Alanyl-tRNA synthetase, cytoplasmic (Aars) in Mus musculus [IPI00321308]

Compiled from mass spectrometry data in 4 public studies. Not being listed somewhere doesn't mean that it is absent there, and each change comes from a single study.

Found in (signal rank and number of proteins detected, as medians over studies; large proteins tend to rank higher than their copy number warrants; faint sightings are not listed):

- ML-1 cells — #140 of 7100 (1 study)
- AML12 cells — #320 of 4100 (1 study)
- muscle — #540 of 3500 (1 study)
- Hepa 1-6 cells — #2700 of 4500 (1 study)